Title: Pseudomonas aeruginosa PA14_18100 Uncharacterized protein [A0A0H2ZEK3]

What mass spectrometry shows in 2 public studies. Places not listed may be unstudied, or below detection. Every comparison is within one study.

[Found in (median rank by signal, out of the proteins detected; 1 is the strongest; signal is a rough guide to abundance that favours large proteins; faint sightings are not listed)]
• cultured cells: #3000 of 4400 (1 study)

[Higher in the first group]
• 6 h vs 1 h of growth — Pseudomonas aeruginosa PA14 liquid cultures — 2.3x (n=4)

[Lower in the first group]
• nutrient-replete growth vs 48 h nitrogen starvation — Pseudomonas aeruginosa UCBPP-PA14 cells in MOPS minimal medium — quantified only in Nitrogen starved (n=4)